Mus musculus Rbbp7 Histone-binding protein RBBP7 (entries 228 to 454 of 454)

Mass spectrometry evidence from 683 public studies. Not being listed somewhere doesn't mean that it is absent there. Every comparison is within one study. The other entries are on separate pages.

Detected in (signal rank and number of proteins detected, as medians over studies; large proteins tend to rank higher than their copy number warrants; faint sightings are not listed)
cochlea	#740 of 1300 (1 study)
cortical GFP-negative cells	#1300 of 3900 (2 studies, 780 to 1800)
spinal cord stem cell cultures	#1500 of 4900 (1 study)
gonadal adipose tissue	#1700 of 6400 (1 study)
nucleus accumbens	#1500 of 5400 (1 study)
rectus femoris muscle	#1100 of 2700 (1 study)
pancreatic islets	#1600 of 5900 (5 studies, 820 to 2300)
reticulocytes	#940 of 2000 (1 study)
forepaw	#1300 of 3500 (1 study)
colon epithelial cells	#1500 of 4700 (5 studies, 670 to 2000)
preosteoclasts	#1600 of 5600 (1 study)
monocytic MDSCs	#950 of 1900 (1 study)
mast cells	#1800 of 6600 (1 study)
TtT/GF cells	#990 of 2000 (1 study)
small intestine epithelium	#1500 of 4200 (2 studies, 1400 to 1500)
hippocampal neurons	#1900 of 7300 (2 studies, 970 to 2900)
cortical neurons (Mus musculus with West Nile virus)	#1600 of 4800 (1 study)
aorta	#1500 of 4400 (3 studies, 600 to 1800)
soleus muscle	#1500 of 4200 (5 studies, 1100 to 3400)
back skin	#1400 of 3600 (1 study)
embryo head	#2000 of 7400 (1 study)
NSC-34 cells	#1900 of 6300 (1 study)
adult worm (Schistosoma mansoni with Mus musculus)	#860 of 1300 (1 study)
prostate	#1300 of 3100 (2 studies, 1000 to 1600)
right ventricle	#1700 of 4900 (3 studies, 1600 to 2000)
midbrain	#1700 of 5100 (1 study)
superior mesenteric artery	#1200 of 2400 (1 study)
quadriceps muscle	#1600 of 4200 (2 studies, 1400 to 1800)
cerebral cortex	#1800 of 5400 (10 studies, middle half 1700 to 2200)
B16-F10 cells	#2100 of 7400 (1 study)
kidney	#1900 of 5800 (20 studies, middle half 1300 to 2500)
cecal submucosal edema	#1100 of 2100 (1 study)
lung tumor	#1800 of 5000 (2 studies, 740 to 2800)
kidney (Mus musculus with Mouse kidney parvovirus)	#1100 of 2100 (1 study)
peritoneal mast cells	#1700 of 4700 (1 study)
C2C12 myotubes	#1500 of 3600 (3 studies, 1000 to 1600)
heart infarct border zone	#1400 of 2900 (1 study)
heart left ventricle	#1700 of 4600 (4 studies, 1400 to 2700)
hippocampus	#1800 of 5000 (26 studies, middle half 1300 to 2900)
cardiac endothelial cells	#1200 of 2100 (1 study)
muscle-tendon junction	#1500 of 3400 (1 study)
muscle	#1500 of 3500 (1 study)
brain	#2000 of 5800 (32 studies, middle half 1400 to 2700)
subcutaneous adipose tissue	#2100 of 6200 (2 studies, 1600 to 2600)
skeletal muscle	#1600 of 3700 (8 studies, middle half 1300 to 1700)
cardiomyocytes	#1700 of 3900 (2 studies, 1100 to 2300)
liver	#1900 of 5300 (57 studies, middle half 1300 to 2800)
tibialis anterior muscle	#1200 of 2000 (3 studies)
alveolar macrophages	#1700 of 4000 (1 study)
flexor digitorum brevis muscle	#1100 of 1700 (1 study)
subcutaneous white adipose tissue	#2300 of 7100 (2 studies, 1700 to 2900)
left ventricle	#1900 of 4900 (4 studies, 1400 to 2200)
brown adipose tissue	#1900 of 5000 (8 studies, middle half 1600 to 2200)
MH22a cells	#2200 of 6300 (1 study)
glomerulus	#1800 of 4200 (3 studies, 1700 to 2500)
sperm	#1800 of 4200 (3 studies, 1300 to 1900)
dorsal root ganglion	#2500 of 7900 (3 studies, 2000 to 2900)
nucleus pulposus	#1900 of 4300 (1 study)
abscess interface (Mus musculus with Staphylococcus aureus)	#1400 of 2200 (1 study)
gastrocnemius muscle	#1800 of 3800 (4 studies, 1000 to 1900)
brain endothelial cells	#2000 of 4900 (4 studies, 1500 to 2200)
peritoneal exudate cells	#2000 of 4700 (1 study)
hypothalamus	#2400 of 6200 (6 studies, 1200 to 4100)
primary neurons	#3000 of 9200 (1 study)
cortical astrocytes	#2600 of 6500 (1 study)
kidney abscess (Mus musculus with Staphylococcus aureus)	#1500 of 2100 (1 study)
macrophages	#2500 of 5500 (2 studies, 1600 to 3400)
spinal cord	#2500 of 5300 (2 studies, 1000 to 4000)
sciatic nerve	#2800 of 6400 (5 studies, 2000 to 4000)
olfactory bulb	#2500 of 5200 (2 studies, 2100 to 2900)
intestinal crypts	#2100 of 3800 (2 studies, 1600 to 2700)
peripheral nerve	#2000 of 2900 (1 study)
extensor digitorum longus muscle	#2200 of 3400 (2 studies, 1100 to 3200)
ML-1 cells	#3100 of 7000 (1 study)
synovial fluid cells	#2100 of 3100 (1 study)
striatum	#3000 of 5700 (7 studies, 1200 to 3300)
cortex	#2900 of 5400 (2 studies, 2600 to 3200)
tendon	#2400 of 3600 (1 study)
cultured hippocampal neurons	#2700 of 4400 (1 study)
frontal cortex	#3000 of 5400 (2 studies, 2900 to 3000)
blood myeloid cells	#3200 of 6000 (1 study)
prefrontal cortex	#3400 of 6300 (2 studies, 2600 to 4100)
kidney glomerulus	#4000 of 8800 (1 study)
kidney tubules	#3400 of 6100 (2 studies)
round spermatids	#3600 of 6100 (2 studies, 2600 to 4500)
thalamus	#5200 of 8800 (1 study)

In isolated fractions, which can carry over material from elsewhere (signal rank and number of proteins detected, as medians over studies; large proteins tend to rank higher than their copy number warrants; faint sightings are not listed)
C2C12 cells, nucleus	#23 of 5800 (1 study)
embryonic fibroblasts, chromatin gradient fraction 2	#49 of 1900 (1 study)
embryonic fibroblasts, chromatin gradient fraction 3	#70 of 990 (1 study)
early differentiated embryonic stem cells, chromatin	#220 of 4200 (1 study)
embryonic fibroblasts, chromatin gradient fraction 4	#160 of 1900 (1 study)
epiblast stem cells, chromatin	#230 of 4000 (1 study)
C2C12 cells, cytoplasm	#320 of 6900 (1 study)
embryonic stem cells, mitotic chromosomes	#220 of 3100 (1 study)
MIN6 cells, culture medium	#130 of 1100 (1 study)
pluripotent stem cells, chromatin	#300 of 5600 (1 study)
mesothelial cells, membranes	#320 of 6000 (1 study)
mesothelial cells, cytosol	#270 of 4200 (1 study)
embryonic stem cells, chromatin	#270 of 3500 (5 studies, 200 to 600)
bone marrow, cytoplasm	#410 of 7300 (1 study)
induced regulatory T cells, cell surface	#250 of 2400 (1 study)
embryonic stem cells, nucleus	#350 of 4200 (3 studies, 280 to 630)
pancreatic cancer cells, culture medium	#310 of 2800 (1 study)
forebrain excitatory neurons, nucleus	#280 of 2100 (1 study)
brain, pericentric heterochromatin	#320 of 2800 (1 study)
brain endothelial cells, culture medium	#280 of 2000 (1 study)
Neuro-2a cells, insoluble fraction	#180 of 800 (1 study)
embryonic stem cells, cytosol	#380 of 3300 (1 study)
kidney, nuclear extract	#570 of 7200 (1 study)
J774 macrophages, light membranes	#380 of 3100 (1 study)
brain, nucleus	#390 of 3100 (1 study)
8661 pancreatic cancer cells, culture medium	#360 of 2600 (1 study)
small intestinal epithelial cells, cytosol	#500 of 4900 (1 study)
embryonic stem cells, nuclear extract	#410 of 3200 (2 studies, 360 to 450)
small intestinal epithelial cells, membranes	#620 of 6400 (1 study)
cytotoxic T cells, culture medium	#260 of 1000 (1 study)
lung, nuclear extract	#700 of 7400 (1 study)
brain microvessels, microvascular fragments	#800 of 9100 (1 study)
hepatic stellate cells, cytosol	#470 of 3100 (1 study)
Neuro-2a cells, soluble fraction	#300 of 1300 (1 study)
liver, nucleus	#460 of 2800 (1 study)
pancreas, soluble fraction	#550 of 4000 (1 study)
liver, nuclear extract	#730 of 6500 (1 study)
9091 pancreatic cancer cells, culture medium	#480 of 2700 (1 study)
dental epithelium, nucleus	#440 of 2000 (1 study)
brain endothelial cells, extracellular vesicles	#700 of 4900 (1 study)
embryonic fibroblasts, culture medium	#490 of 2200 (2 studies, 160 to 830)
stem cells, chromatin	#720 of 4300 (1 study)
liver, pericentric heterochromatin	#510 of 2100 (1 study)
bone marrow, membranes	#1000 of 8500 (1 study)
T-cell blasts, exosomes	#660 of 3500 (1 study)
embryonic fibroblasts, cytoplasm	#520 of 2000 (1 study)
gonadal white adipocytes, culture medium	#970 of 6900 (1 study)
GT1-7 cells, mitochondria	#700 of 3400 (1 study)
MH-S cells, extracellular vesicles	#800 of 4300 (1 study)
hepatic stellate cells, membranes	#790 of 3900 (1 study)
GT1-7 cells, light organelle pellet	#780 of 3500 (1 study)
astrocytes, culture medium	#810 of 3400 (1 study)
embryonic fibroblasts, membranes	#860 of 3700 (1 study)
primary myoblasts, cytoplasm	#1000 of 3800 (1 study)
bone marrow neutrophils, neutrophil extracellular traps	#1100 of 4600 (1 study)
hippocampus, cytosol	#1500 of 7800 (1 study)
brown adipose tissue, mitochondria	#1200 of 4300 (1 study)
cortical neuron soma, soma	#1500 of 5800 (1 study)
cerebral cortex, cytosol	#1900 of 8200 (1 study)

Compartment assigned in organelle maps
nucleus, including nuclear pore complex	cortical neurons
nucleus	liver

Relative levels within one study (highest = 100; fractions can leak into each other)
blastocyst 100, 1-cell embryo 75, metaphase II oocytes 73, 2-cell embryo 47, down to germinal vesicle oocytes 19
thymus 100, spleen 36, lung 11
MII oocytes 100, late 1-cell embryo 76, blastocyst 44, late 2-cell embryo 44, down to 8-cell embryo 24
microglia 100, BV-2 cells 88, cultured microglia 33
bone marrow 100, large intestine 95, small intestine 87, spleen 84, down to liver 42
paw skin 100, dorsal root ganglion 46, sciatic nerve 27, dorsal spinal cord 22
fractions of neural stem cells: nucleus 100, cytosol 57, whole 38
fractions of 4T1 cells: small extracellular vesicles 100, large extracellular vesicles 56, blebbisomes 48, 2800 g pellet 33, down to motile vesicles 20

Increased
primary B cells from mouse lymph nodes | activated vs naive | 2.1-fold (n=3)
CD19+ B cells sorted from lymph nodes of adult C57BL/6 mice | LPS and IL-4 (24 h) vs naive | 1.9-fold (n=3)
B cells purified from lymph nodes of adult C57BL/6 mice | anti-CD40 + IL-4 (40 h) vs naive | 2.2-fold (n=3)
B cells purified from lymph nodes of adult C57BL/6 mice | anti-IgM (40 h) vs naive | 2.4-fold (n=3)
B cells purified from lymph nodes of adult C57BL/6 mice | anti-IgM + anti-CD40 (40 h) vs naive | 2.6-fold (n=3)
B cells purified from lymph nodes of adult C57BL/6 mice | anti-IgM + anti-CD40 + IL-4 (40 h) vs naive | 2.7-fold (n=3)
B cells purified from lymph nodes of adult C57BL/6 mice | anti-IgM + IL-4 (40 h) vs naive | 2.6-fold (n=3)
blastocysts from C57BL/6J female x PWK/PhJ male mice, cultured in vitro from 8-cell embryos vs full-grown oocytes of C57BL/6J female mice | blastocyst vs full-grown oocyte | 3.1-fold (n=2)
flow-sorted bone marrow neutrophils of adult mice | Candida albicans infection (5 days) vs PBS injection | 2-fold (n=3)
CD8+ T cells from wild-type mice | CD3/CD28 stimulation for 48 h vs not stimulated, Foxk1 knockout | 1.8-fold (n=4)
decellularized extracellular matrix of colon from mice | DSS colitis day 10 vs healthy | 1.6-fold (n=5)
EpCAM+ colonic epithelial cells sorted from distal colon of C57BL/6 mice | CRM12 C. rodentium-attached cells (6 dpi) vs uninfected | 1.4-fold (n=3)
mouse E14Tg2a embryonic stem cells | CHIR99021 only (PD0325901 withdrawn) for 1 day vs 2iL | 1.5-fold (n=3)
epididymal visceral white adipose tissue of mice | 4 weeks high-fat diet then 4 weeks chow vs 8 weeks regular chow | 1.8-fold (n=5)
heart tissue of mice | heterozygous Chchd10 mutant knock-in vs wild type | 1.4-fold (n=4)
kidney of adult male C57BL/6 mice | sepsis-associated acute kidney injury vs sepsis without kidney injury, both 24 h after LPS | 1.8-fold (n=6)
liver of male C57BL/6 mice | CCl4 vs olive oil control | 1.7-fold (n=3)
liver of mice | long-acting glucagon analogue vs vehicle, chow diet | 1.8-fold (n=4)
liver of mice | partial hepatectomy vs control | 1.7-fold (n=7)
naive CD4+ T cells purified from spleens of mice | 24 h activation with anti-CD3/CD28 vs resting, young mice | 1.7-fold (n=3)
pancreas of mice | cerulein-induced acute pancreatitis vs sham | 1.6-fold (n=6)
serum-free conditioned medium of mouse RAW264.7 macrophage cells | DMXAA (4 h) vs DMSO | 1.7-fold (n=3)
sorted male germ cells from mouse testis | round spermatids vs late diplotene spermatocytes | 17-fold (n=3)
flow-sorted splenic CD4+ T cells from Plasmodium chabaudi-infected mice at day 6 of infection | activated (CD11a-positive) vs control (CD11a-negative) CD4+ T cells, in P2rx7 knockout mice | 1.7-fold (n=3)

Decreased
membrane fraction of bone marrow cells from INR leukemic mice co-cultured with bone marrow endothelial cells | Compound 27 Elovl1 inhibitor (7 days) vs vehicle | 3.4-fold (n=3)
brain of C57BL/6J mice | 4 weeks vs 1 week of age | 1.9-fold (n=9)
isolated colonic epithelial cells of mice | Citrobacter rodentium infection (14 days) vs uninfected, in epithelial Dhps-deleted mice | 2-fold (n=3)
cultured early preimplantation embryos of mice | cycloheximide (12 h) vs untreated (12 h) | 1.9-fold (n=2)
mouse EPP2 pancreatic cancer cells with doxycycline-induced Cas9 | Ctu1 knockout vs control, both with 50 nM rapamycin | 1.7-fold (n=5)
mouse EPP2 pancreatic cancer cells with doxycycline-induced Cas9 | Elp3 knockout vs control, both with 50 nM rapamycin | 1.7-fold (n=5)
mouse EPP2 pancreatic cancer cells with doxycycline-induced Cas9 | 50 nM rapamycin (40 h) vs DMSO in Ctu1 knockout cells | 1.5-fold (n=5)
mouse EPP2 pancreatic cancer cells with doxycycline-induced Cas9 | 50 nM rapamycin (40 h) vs DMSO in Elp3 knockout cells | 1.6-fold (n=5)
neutrophils differentiated from mouse Hoxb8 cells for 4 days vs mouse Hoxb8 cell-derived progenitors, before differentiation | day 4 neutrophils vs day 0 progenitors, control cells | 2.3-fold (n=3)
mini-gut organoids grown from mouse Lgr5+ intestinal stem cells in Matrigel | differentiated enterocyte-like state (Wnt inhibition with IWP-2) vs crypt-like state (Wnt stimulation with CHIR99021) | 1.9-fold (n=3)
mini-gut organoids grown in Matrigel from mouse Lgr5+ intestinal stem cells | differentiated (Wnt inhibition, IWP-2) vs crypt-like (Wnt stimulation, CHIR99021) | 1.9-fold (n=3)
kidney of C57BL/6J mice | 4 weeks vs 1 week of age | 2.1-fold (n=10)
mouse oocytes and preimplantation embryos | late 2-cell embryo vs late 1-cell embryo | 1.7-fold (n=3)
liver of male C57BL/6 mice | NPLC0393 vs no NPLC0393, both with CCl4 | 1.6-fold (n=3)
liver of C57BL/6J mice | 4 weeks vs 1 week of age | 1.7-fold (n=10)
cultured primary mouse mast cells | IL-4 vs untreated | 1.5-fold (n=4)
cultured primary mouse mast cells | IgE and IL-4 vs untreated | 1.6-fold (n=4)
neocortex lysate of CD-1 mice | E15.5 vs E14 | 1.8-fold (n=3)
mouse NIH-3T3 fibroblasts | valinomycin vs vehicle | 2.4-fold (n=3)
mouse NIH-3T3 fibroblasts | valinomycin with oleic acid vs valinomycin alone | 1.7-fold (n=3)
primary myoblasts isolated from mouse gastrocnemius muscle and expanded in culture | ERK inhibitor (24 h) vs DMSO | 2.1-fold (n=3)
sorted blood reticulocytes of mice | Maea conditional knockout vs wild type | 1.3-fold (n=3)
sorted blood reticulocytes of mice | Ube2h conditional knockout (Vav1-Cre) vs wild type | 1.6-fold (n=3)
sorted blood reticulocytes of mice | Maea conditional knockout (Vav1-Cre) vs wild type | 1.5-fold (n=2)
sorted male germ cells from mouse testis | zygotene vs leptotene spermatocytes | 5.2-fold (n=3)
sorted male germ cells from mouse testis | early pachytene vs zygotene spermatocytes | 1.6-fold (n=3)

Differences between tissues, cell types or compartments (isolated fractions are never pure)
extracellular vesicles from mouse 4T1 breast cancer cells | MoVes vs small EVs | 3.9-fold lower (n=3)
extracellular vesicles from mouse 4T1 breast cancer cells | MoVes vs large EVs | 2.8-fold lower (n=3)
Mus musculus | secretory progenitors and deep crypt secretory cells vs stem cells | 1.8-fold lower (n=3)
Mus musculus | dentate gyrus granule cells vs CA pyramidal cells | 2.2-fold higher (n=2)
Mus musculus | dorsal spinal cord vs dorsal root ganglia | 2.1-fold lower (n=6)
Mus musculus | Lgr5-high cells vs Lgr5-low cells | 1.9-fold higher (n=12)
Mus musculus | lung vs kidney | quantified only in lung (n=3)
soleus muscle of mice, dissected into parts | muscle-tendon junction vs central muscle | quantified only in MTJ (n=4)
mouse neural stem cells | nucleus vs whole cell input | 2.7-fold higher (n=4)
mouse neural stem cells | nucleus vs cytosol | 1.7-fold higher (n=4)
Mus musculus | sorted mast cells vs total peritoneal exudate cells | 2-fold higher (n=6)
Mus musculus | pDC vs cDC1 | 2.1-fold lower (n=4)
Mus musculus | outer nuclear layer vs photoreceptor segments, in control mice | 7-fold higher (n=6)
Mus musculus T-cell blasts | TIS vs parental cell lysate | 5-fold lower (n=3)
Mus musculus T-cell blasts | exosomes vs parental cell lysate | 6.2-fold lower (n=3)
Mus musculus T-cell blasts | TIS vs parental cell lysate | 4.5-fold lower (n=3)
Mus musculus T-cell blasts | exosomes vs parental cell lysate | 2.3-fold lower (n=3)
Mus musculus | thymus vs spleen | 2.4-fold higher (n=3)

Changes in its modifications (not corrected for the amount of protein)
S3 phosphorylation (Q60973): mouse embryonic stem cells grown in SILAC medium | cisplatin (5 µM, 4 h) vs untreated | 1.6-fold higher (n=6)
S3 phosphorylation (Q60973): mouse embryonic stem cells grown in SILAC medium | etoposide (0.5 µM, 4 h) vs untreated | 9.6-fold higher (n=2)
S3 phosphorylation (Q60973): BRCA1-deficient KB1P mammary tumours of mice | 15 Gy irradiation vs no irradiation, PARPi-naive tumours | quantified only in naive, IR (n=12)
Y20 phosphotyrosine (Q60973): mouse NMuMG mammary epithelial cells stably expressing the indicated construct | Fgfr2 lacking exon 18 vs full-length Fgfr2 | 2.2-fold higher (n=3)